**Q148I0, Leydig cell tumor 10 kDa protein homolog in Bos taurus**

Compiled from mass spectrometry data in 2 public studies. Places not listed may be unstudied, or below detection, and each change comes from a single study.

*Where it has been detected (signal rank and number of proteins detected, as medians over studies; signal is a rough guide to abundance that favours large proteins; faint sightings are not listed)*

• myoblasts | #2100 of 4800 (1 study)
• MDBK cells (Bos taurus with Caprine alphaherpesvirus 1) | #2200 of 3100 (1 study)

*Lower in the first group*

• conventional differentiation medium vs undifferentiated myoblasts in myoblast medium [primary bovine myoblast lines derived from skeletal muscle and expanded in culture]: 1.8× (n=2)